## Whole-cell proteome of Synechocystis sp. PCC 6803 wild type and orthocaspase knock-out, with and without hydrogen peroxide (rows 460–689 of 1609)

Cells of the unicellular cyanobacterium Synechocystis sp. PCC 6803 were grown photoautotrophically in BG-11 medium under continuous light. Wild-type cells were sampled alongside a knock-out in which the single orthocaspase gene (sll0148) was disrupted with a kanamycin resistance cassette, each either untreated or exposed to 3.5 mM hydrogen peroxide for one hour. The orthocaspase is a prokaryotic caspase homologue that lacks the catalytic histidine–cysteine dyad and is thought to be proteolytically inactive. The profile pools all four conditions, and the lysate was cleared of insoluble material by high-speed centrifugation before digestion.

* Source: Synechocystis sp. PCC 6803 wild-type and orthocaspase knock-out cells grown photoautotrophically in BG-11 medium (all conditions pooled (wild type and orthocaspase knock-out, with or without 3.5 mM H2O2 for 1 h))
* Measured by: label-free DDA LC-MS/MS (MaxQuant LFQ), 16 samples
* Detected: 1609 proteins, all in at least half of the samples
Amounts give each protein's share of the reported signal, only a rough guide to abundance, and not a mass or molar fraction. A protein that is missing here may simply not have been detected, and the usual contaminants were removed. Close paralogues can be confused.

Gene,Description,Abundance (%),Seen in
slr1322,Metalloprotease slr1322,0.025,16/16
hisA,1-(5-phosphoribosyl)-5-[(5-phosphoribosylamino)methylideneamino] imidazole-4-carboxamide isomerase,0.025,16/16
prfA,Peptide chain release factor 1,0.025,16/16
murE,"UDP-N-acetylmuramoyl-L-alanyl-D-glutamate--2,6-diaminopimelate ligase",0.025,16/16
BAA17636,Slr1406 protein,0.025,16/16
lepA,Elongation factor 4,0.024,16/16
BAA10852,SRP54 domain-containing protein,0.024,16/16
pntA,Pyridine nucleotide transhydrogenase alpha subunit,0.024,16/16
psaK2,Photosystem I reaction center subunit PsaK 2,0.024,16/16
ntcA,Global nitrogen regulator,0.024,16/16
polA,DNA polymerase I,0.024,15/16
slr0955,Uncharacterized tRNA/rRNA methyltransferase slr0955,0.024,16/16
valS,Valine--tRNA ligase,0.024,16/16
ribH,"6,7-dimethyl-8-ribityllumazine synthase",0.024,16/16
glnN,Gln-synt_C domain-containing protein,0.024,16/16
accC,Biotin carboxylase,0.024,16/16
guaA,GMP synthase [glutamine-hydrolyzing],0.023,16/16
BAA10243,Slr0431 protein,0.023,16/16
infC,Translation initiation factor IF-3,0.023,16/16
BAA10180,Flavin_Reduct domain-containing protein,0.023,16/16
BAA10744,Cation_ATPase_N domain-containing protein,0.023,16/16
purD,Phosphoribosylamine--glycine ligase,0.023,16/16
ssl2296,Putative pterin-4-alpha-carbinolamine dehydratase,0.023,16/16
BAA10282,PBPb domain-containing protein,0.023,16/16
secD,Protein translocase subunit SecD,0.023,16/16
trpE,Anthranilate synthase component 1,0.022,16/16
pdxJ,Pyridoxine 5'-phosphate synthase,0.022,16/16
BAA18268,Slr1266 protein,0.022,16/16
BAA18640,Sll1338 protein,0.022,16/16
BAA10057,Sll0172 protein,0.022,16/16
nhaS3,High-affinity Na(+)/H(+) antiporter NhaS3,0.022,16/16
BAA18232,TPM_phosphatase domain-containing protein,0.021,16/16
BAA16790,Alanine dehydrogenase,0.021,16/16
BAA17596,Pyr_redox_2 domain-containing protein,0.021,16/16
asnS,Asparagine--tRNA ligase,0.021,16/16
BAA16860,Cupin_5 domain-containing protein,0.021,16/16
spkB,Serine/threonine-protein kinase B,0.021,16/16
aspC,Aminotran_1_2 domain-containing protein,0.021,16/16
chlM,Magnesium-protoporphyrin O-methyltransferase,0.021,16/16
gpmB,Phosphoglycerate mutase,0.021,16/16
hlyB,HlyB family,0.021,16/16
BAD01914,Slr7012 protein,0.021,16/16
BAA18470,Slr0442 protein,0.021,16/16
cpcS1,Chromophore lyase CpcS/CpeS 1,0.021,16/16
glnH,ABC transmembrane type-1 domain-containing protein,0.021,16/16
BAA17061,Slr1763 protein,0.021,16/16
rfbB,NAD(P)-bd_dom domain-containing protein,0.02,16/16
BAA10417,Rho_N domain-containing protein,0.02,16/16
BAA18489,Sll0274 protein,0.02,16/16
gpmI,"2,3-bisphosphoglycerate-independent phosphoglycerate mutase",0.02,16/16
glgB,"1,4-alpha-glucan branching enzyme GlgB",0.02,16/16
sepF,Cell division protein SepF,0.02,16/16
sll1118,UPF0145 protein sll118,0.02,16/16
clpP2,ATP-dependent Clp protease proteolytic subunit 2,0.02,16/16
aroB,3-dehydroquinate synthase,0.02,16/16
proC,Pyrroline-5-carboxylate reductase,0.02,16/16
ndhB,NAD(P)H-quinone oxidoreductase subunit 2,0.02,16/16
BAA18152,VWFA domain-containing protein,0.02,16/16
BAA18452,Methyltransf_21 domain-containing protein,0.019,16/16
glyQ,Glycine--tRNA ligase alpha subunit,0.019,16/16
metH,Methionine synthase,0.019,16/16
gspD,Secretin_N domain-containing protein,0.019,16/16
pqqE,Protease,0.019,16/16
zam,Acetazolamide conferring resistance protein zam,0.019,16/16
BAA18872,GST C-terminal domain-containing protein,0.019,16/16
lysS,Lysine--tRNA ligase,0.019,16/16
acpP,Acyl carrier protein,0.019,16/16
BAA16867,Slr0962 protein,0.019,16/16
nhaS1,Low-affinity Na(+)/H(+) antiporter NhaS1,0.019,16/16
ftsY,Signal recognition particle receptor FtsY,0.019,16/16
gcvH,Glycine cleavage system H protein,0.019,16/16
thf1,Protein Thf1,0.019,16/16
psbH,Photosystem II reaction center protein H,0.018,16/16
hisC,Histidinol-phosphate aminotransferase,0.018,16/16
atpF,ATP synthase subunit b,0.018,16/16
hom,Homoserine dehydrogenase,0.018,16/16
trpA,Tryptophan synthase alpha chain,0.018,16/16
IAP75,Chloroplast import-associated channel IAP75,0.018,16/16
BAA10455,Ssr1528 protein,0.018,16/16
slr1949,Thylakoid membrane protein slr1949,0.018,16/16
BAA17642,AB hydrolase-1 domain-containing protein,0.018,16/16
argB,Acetylglutamate kinase,0.018,16/16
BAA17631,YCII domain-containing protein,0.018,16/16
BAA18012,Ssl2781 protein,0.018,16/16
ape2,Aminopeptidase,0.018,16/16
petD,Cytochrome b6-f complex subunit 4,0.018,16/16
BAA10790,Response regulatory domain-containing protein,0.018,16/16
hoxF,NADH_4Fe-4S domain-containing protein,0.018,16/16
BAA17130,NarL subfamily,0.018,16/16
gpsA,Glycerol-3-phosphate dehydrogenase [NAD(P)+],0.018,16/16
BAA17727,Slr2144 protein,0.018,16/16
BAA18574,Slr1923 protein,0.018,16/16
sll0755,Putative peroxiredoxin sll0755,0.018,16/16
BAA10367,PPM-type phosphatase domain-containing protein,0.017,16/16
prs,Ribose-phosphate pyrophosphokinase,0.017,16/16
BAA10626,Epimerase_2 domain-containing protein,0.017,16/16
rnd,3-5 exonuclease domain-containing protein,0.017,16/16
BAA10608,Sll0596 protein,0.017,16/16
BAA17637,Slr1407 protein,0.017,16/16
purM,Phosphoribosylformylglycinamidine cyclo-ligase,0.017,16/16
thiC,Phosphomethylpyrimidine synthase,0.017,16/16
BAA17295,Sll1080 protein,0.017,16/16
BAA17537,Slr1240 protein,0.017,16/16
glgX,Aamy domain-containing protein,0.017,16/16
pepP,AMP_N domain-containing protein,0.017,16/16
leuD,3-isopropylmalate dehydratase small subunit,0.017,16/16
raf1,RuBisCO accumulation factor 1,0.017,16/16
purQ,Phosphoribosylformylglycinamidine synthase subunit PurQ,0.017,16/16
ndh,Pyr_redox_2 domain-containing protein,0.017,16/16
argS,Arginine--tRNA ligase,0.017,16/16
sll1483,Protein sll1483,0.017,16/16
folD,Bifunctional protein FolD,0.017,16/16
atpB,ATP synthase subunit a,0.017,16/16
bfrA,Bacterial ferritin,0.016,16/16
murD,UDP-N-acetylmuramoylalanine--D-glutamate ligase,0.016,16/16
slr1223,Epimerase family protein slr1223,0.016,16/16
BAA17780,SBP_bac_5 domain-containing protein,0.016,16/16
BAA10372,NYN domain-containing protein,0.016,16/16
ymxG,Processing protease,0.016,16/16
BAA18243,bPH_2 domain-containing protein,0.016,16/16
BAA18069,SSD domain-containing protein,0.016,16/16
acsF1,Magnesium-protoporphyrin IX monomethyl ester [oxidative] cyclase 1,0.016,16/16
pyrE,Orotate phosphoribosyltransferase,0.016,16/16
pgl,6-phosphogluconolactonase,0.016,16/16
BAA17857,Slr1263 protein,0.016,16/16
sll0086,Putative arsenical pump-driving ATPase,0.016,16/16
BAA16677,Slr0731 protein,0.016,16/16
secY,Protein translocase subunit SecY,0.016,16/16
rpsO,Small ribosomal subunit protein uS15,0.016,16/16
slr0821,Putative sulfur carrier protein slr0821,0.015,16/16
comB,Probable 2-phosphosulfolactate phosphatase,0.015,16/16
BAA17817,Slr0869 protein,0.015,16/16
slr1919,Uncharacterized protein slr1919,0.015,12/16
BAA17550,Sll1358 protein,0.015,16/16
BAA10045,Sll0293 protein,0.015,16/16
hemA,Glutamyl-tRNA reductase,0.015,16/16
BAA17873,Sll1949 protein,0.015,16/16
BAA17697,Sll1757 protein,0.015,16/16
BAA17358,Slr1900 protein,0.015,16/16
BAA18246,Sll1384 protein,0.015,16/16
BAA18348,Slr1173 protein,0.015,16/16
BAA17753,Slr1818 protein,0.015,16/16
BAA10364,Peripla_BP_6 domain-containing protein,0.015,16/16
aroE,Shikimate dehydrogenase (NADP(+)),0.015,16/16
gad,Glutamate decarboxylase,0.015,16/16
BAA18276,Slr1275 protein,0.015,16/16
BAA10624,Sll0585 protein,0.015,16/16
ndhO,NAD(P)H-quinone oxidoreductase subunit O,0.015,16/16
pyk1,Pyruvate kinase 1,0.015,16/16
BAA10130,ABC transporter domain-containing protein,0.015,16/16
apt,Adenine phosphoribosyltransferase,0.015,16/16
lysA,Diaminopimelate decarboxylase,0.015,16/16
proA2,Gamma-glutamyl phosphate reductase 2,0.015,16/16
BAA17194,Slr1385 protein,0.015,16/16
petF,2Fe-2S ferredoxin-type domain-containing protein,0.015,16/16
rfbE,Perosamine synthetase,0.014,16/16
sll0208,Aldehyde decarbonylase,0.014,16/16
sll0936,Uncharacterized protein sll0936,0.014,16/16
sll0997,Probable thylakoid lumen protein sll0997,0.014,16/16
slr1139,Thioredoxin-like protein slr1139,0.014,16/16
dxr,1-deoxy-D-xylulose 5-phosphate reductoisomerase,0.014,16/16
mtnA,Methylthioribose-1-phosphate isomerase,0.014,16/16
dfa3,Putative diflavin flavoprotein A 3,0.014,16/16
dapA,4-hydroxy-tetrahydrodipicolinate synthase,0.014,16/16
BAA18777,Slr1658 protein,0.014,16/16
BAA17070,PHB domain-containing protein,0.014,16/16
BAA17701,Ssr3189 protein,0.014,15/16
BAA10789,Response regulatory domain-containing protein,0.014,16/16
sll0230,UPF0045 protein sll0230,0.014,16/16
fda,Fructose-bisphosphate aldolase class 1,0.014,16/16
slr0575,Thylakoid membrane protein slr0575,0.014,16/16
ilvA,L-threonine dehydratase,0.014,16/16
gdmH,Guanidine hydrolase,0.014,16/16
BAA18186,Slr1962 protein,0.014,16/16
BAA10480,AB hydrolase-1 domain-containing protein,0.014,16/16
BAA18696,Slr1557 protein,0.014,16/16
BAA16762,Slr1103 protein,0.014,16/16
malK,ABC transporter domain-containing protein,0.014,16/16
BAA18251,GUN4 domain-containing protein,0.014,16/16
purT,Formate-dependent phosphoribosylglycinamide formyltransferase,0.014,16/16
BAA10506,Epimerase domain-containing protein,0.014,16/16
kaiC1,Circadian clock oscillator protein KaiC 1,0.013,16/16
gabD,Probable succinate-semialdehyde dehydrogenase [NADP(+)],0.013,16/16
morR,AAA domain-containing protein,0.013,16/16
ispH,4-hydroxy-3-methylbut-2-enyl diphosphate reductase,0.013,16/16
fraH,FHA domain-containing protein,0.013,16/16
fabD,Malonyl CoA-acyl carrier protein transacylase,0.013,16/16
rfbA,NTP_transferase domain-containing protein,0.013,16/16
dfa4,Putative diflavin flavoprotein A 4,0.013,16/16
BAA18100,Slr1334 protein,0.013,16/16
livG,ABC transporter domain-containing protein,0.013,16/16
murC,UDP-N-acetylmuramate--L-alanine ligase,0.013,16/16
bipA,Large ribosomal subunit assembly factor BipA,0.013,16/16
slr1034,Thylakoid-associated single-stranded DNA-binding protein slr1034,0.013,16/16
accD,Acetyl-coenzyme A carboxylase carboxyl transferase subunit beta,0.013,16/16
BAA18493,NAGPA domain-containing protein,0.013,16/16
BAA17485,Methyltransf_21 domain-containing protein,0.013,16/16
BAA17632,Sll1315 protein,0.013,16/16
thyX,Flavin-dependent thymidylate synthase,0.013,16/16
fabZ,3-hydroxyacyl-[acyl-carrier-protein] dehydratase FabZ,0.012,16/16
BAA16780,CBAH domain-containing protein,0.012,16/16
BAA10648,CbiA domain-containing protein,0.012,16/16
BAA10475,Slr0924 protein,0.012,16/16
BAA18106,FAD-binding PCMH-type domain-containing protein,0.012,16/16
BAA10785,CheA like protein,0.012,16/16
fur,Ferric uptake regulation protein,0.012,16/16
BAA18791,PapD_N domain-containing protein,0.012,16/16
accA,Acetyl-coenzyme A carboxylase carboxyl transferase subunit alpha,0.012,16/16
BAA10800,Slr0038 protein,0.012,16/16
gtr,Glucose transport protein,0.012,16/16
BAA18411,ABC transporter,0.012,10/16
BAA10482,VKc domain-containing protein,0.012,16/16
hisF,Imidazole glycerol phosphate synthase subunit HisF,0.012,16/16
BAA17769,ABC transporter domain-containing protein,0.012,16/16
BAA10779,GGDEF domain-containing protein,0.012,16/16
cmpB,Bicarbonate transport system permease protein CmpB,0.012,16/16
BAA10431,Peptidylprolyl isomerase,0.012,16/16
dfa2,Putative diflavin flavoprotein A 2,0.012,16/16
ccmL,Carboxysome shell vertex protein CcmL,0.012,16/16
norB,Cytochrome b subunit of nitric oxide reductase,0.011,16/16
ycf39,Photosystem II assembly factor Ycf39,0.011,16/16
mdh,Malate dehydrogenase,0.011,16/16
BAA10060,J domain-containing protein,0.011,16/16
moxR,MoxR protein,0.011,16/16
gst,Glutathione S-transferase,0.011,16/16
crhR,RNA helicase CrhR,0.011,16/16
frmA,S-(hydroxymethyl)glutathione dehydrogenase,0.011,16/16
slr0503,Ycf66-like protein,0.011,16/16
BAA10805,SLH domain-containing protein,0.011,16/16
cysS,Cysteine--tRNA ligase,0.011,16/16